# Saccharomyces cerevisiae OSH3 – Oxysterol-binding protein homolog 3

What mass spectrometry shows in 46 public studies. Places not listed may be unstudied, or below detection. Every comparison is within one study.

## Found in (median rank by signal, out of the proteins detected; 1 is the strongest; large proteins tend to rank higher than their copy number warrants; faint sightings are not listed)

- cultured cells; rank 2000 of 3700 (37 studies, middle half 1600 to 2300)

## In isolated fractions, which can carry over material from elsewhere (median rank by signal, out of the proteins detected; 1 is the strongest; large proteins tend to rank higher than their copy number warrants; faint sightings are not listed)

- cultured cells, ER membranes, Rtn1 immunoisolation; rank 230 of 1600 (1 study)
- cultured cells, chromatin; rank 570 of 4300 (2 studies, 440 to 690)

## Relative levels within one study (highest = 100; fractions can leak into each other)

- fractions of cultured cells: ER membranes, Rtn1 immunoisolation 100, carbonate-washed membranes 11, crude membranes 9, whole 5
- fractions of cultured cells: 3,000 g pellet 100, 6,000 g pellet 88, 1,000 g pellet 86, 12,000 g pellet 64, down to cytosol 3

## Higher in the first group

- 42 °C for 60 min vs 25 °C, Hsf1-depleted Msn2/4-deleted cells [Saccharomyces cerevisiae cells]: 4.7x (n=3)

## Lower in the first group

- tunicamycin (4 h) vs untreated [wild-type Saccharomyces cerevisiae cells grown in SCD medium]: 1.6x (n=4)
- 42 °C for 60 min vs 25 °C, wild type [Saccharomyces cerevisiae cells]: quantified only in WT soluble 25C (n=3)
- desiccated and rehydrated soluble fraction vs total lysate [clarified lysate of Saccharomyces cerevisiae BY4742 cells from log-phase culture]: 2.5x (n=3)
- glucose starvation in SC medium for 20 h vs exponential growth in glucose medium [haploid Saccharomyces cerevisiae cells grown in SCD medium]: 1.6x (n=4)
- prior heat shock vs no heat shock, 1 h glucose starvation [haploid Saccharomyces cerevisiae cells grown in SCD medium]: 1.6x (n=4)
- prior heat shock vs no heat shock, 20 h glucose starvation [haploid Saccharomyces cerevisiae cells grown in SCD medium]: 1.8x (n=4)
- 37 °C vs 23 °C in wild type [mitochondria isolated from Saccharomyces cerevisiae YPH499 cells]: 1.9x (n=4)

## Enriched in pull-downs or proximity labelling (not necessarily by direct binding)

- eGFP-Atg8 pull-down (wild-type Ede1) vs untagged control [anti-GFP pull-downs from rapamycin-treated Saccharomyces cerevisiae cells]: 2x (n=4)
- Sgo1-6His-3Flag pull-down vs untagged control [affinity purifications of Sgo1-6His-3Flag from Saccharomyces cerevisiae cells arrested in benomyl vs affinity purifications from Saccharomyces cerevisiae cells arrested in benomyl]: quantified only in wild-type Sgo1 (n=3)

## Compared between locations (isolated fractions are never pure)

- Elo3-isolated ER membranes vs whole cell lysate [Saccharomyces cerevisiae cells expressing Elo3 bait grown in SCD complete medium]: 2.2x higher (n=3)
- Rtn1-isolated ER membranes vs whole cell lysate [Saccharomyces cerevisiae cells expressing Rtn1 bait grown in SCD complete medium]: 2.1x higher (n=3)

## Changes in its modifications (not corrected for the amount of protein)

- S111 phosphorylation (P38713): rapamycin for 1 h vs untreated, in npr1 deletion cells [Saccharomyces cerevisiae cells grown in synthetic dextrose complete medium]: 1.7x lower (n=3)
- S196 phosphorylation (P38713): starvation vs exponential growth [Saccharomyces cerevisiae BY4741 cells]: 2.4x higher (n=2)
- S209 phosphorylation (P38713): nitrogen starvation vs exponential growth, wild type [Saccharomyces cerevisiae wild-type cells grown in synthetic dextrose complete medium]: 1.7x higher (n=6)
- S344 phosphorylation (P38713): nitrogen starvation vs exponential growth, wild type [Saccharomyces cerevisiae wild-type cells grown in synthetic dextrose complete medium]: 8.2x lower (n=6)
- S424 phosphorylation (P38713): nitrogen starvation vs exponential growth, wild type [Saccharomyces cerevisiae wild-type cells grown in synthetic dextrose complete medium]: 4.2x higher (n=6)
- S427 phosphorylation (P38713): nitrogen starvation vs exponential growth, wild type [Saccharomyces cerevisiae wild-type cells grown in synthetic dextrose complete medium]: 1.7x higher (n=6)
- S452 phosphorylation (P38713): nitrogen starvation vs exponential growth, wild type [Saccharomyces cerevisiae wild-type cells grown in synthetic dextrose complete medium]: 2x higher (n=6)
- S452 phosphorylation (P38713): starvation vs exponential growth [Saccharomyces cerevisiae BY4741 cells]: 4.3x lower (n=2)
- S52 phosphorylation (P38713): nitrogen starvation vs exponential growth, wild type [Saccharomyces cerevisiae wild-type cells grown in synthetic dextrose complete medium]: 1.9x higher (n=6)
- S605 phosphorylation (P38713): nitrogen starvation vs exponential growth, wild type [Saccharomyces cerevisiae wild-type cells grown in synthetic dextrose complete medium]: 2.5x lower (n=6)
- S608 phosphorylation (P38713): nitrogen starvation vs exponential growth, wild type [Saccharomyces cerevisiae wild-type cells grown in synthetic dextrose complete medium]: 1.6x lower (n=6)
- S615 phosphorylation (P38713): nitrogen starvation vs exponential growth, wild type [Saccharomyces cerevisiae wild-type cells grown in synthetic dextrose complete medium]: 1.9x higher (n=6)
- S88 phosphorylation (P38713): nitrogen starvation vs exponential growth, wild type [Saccharomyces cerevisiae wild-type cells grown in synthetic dextrose complete medium]: 2.1x lower (n=6)
- S91 phosphorylation (P38713): nitrogen starvation vs exponential growth, wild type [Saccharomyces cerevisiae wild-type cells grown in synthetic dextrose complete medium]: 2.4x lower (n=6)
- T197 phosphorylation (P38713): starvation vs exponential growth [Saccharomyces cerevisiae BY4741 cells]: 7.8x higher (n=2)
- T210 phosphorylation (P38713): heat shock vs exponential growth, both untreated [Saccharomyces cerevisiae cells grown in SD medium]: 1.9x lower (n=3)
- T352 phosphorylation (P38713): 8 days of starvation vs exponential growth, both untreated [Saccharomyces cerevisiae cells grown in SD medium]: 2.1x higher (n=3)
- T352 phosphorylation (P38713): nitrogen starvation vs exponential growth, wild type [Saccharomyces cerevisiae wild-type cells grown in synthetic dextrose complete medium]: 3.2x higher (n=6)
- T356 phosphorylation (P38713): nitrogen starvation vs exponential growth, wild type [Saccharomyces cerevisiae wild-type cells grown in synthetic dextrose complete medium]: 12x higher (n=6)
- T430 phosphorylation (P38713): nitrogen starvation vs exponential growth, wild type [Saccharomyces cerevisiae wild-type cells grown in synthetic dextrose complete medium]: 1.8x higher (n=6)
- T543 phosphorylation (P38713): nitrogen starvation vs exponential growth, wild type [Saccharomyces cerevisiae wild-type cells grown in synthetic dextrose complete medium]: 2.5x lower (n=6)
- T603 and/or S608 phosphorylation (P38713): heat shock vs exponential growth, both untreated [Saccharomyces cerevisiae cells grown in SD medium]: 4.5x lower (n=3)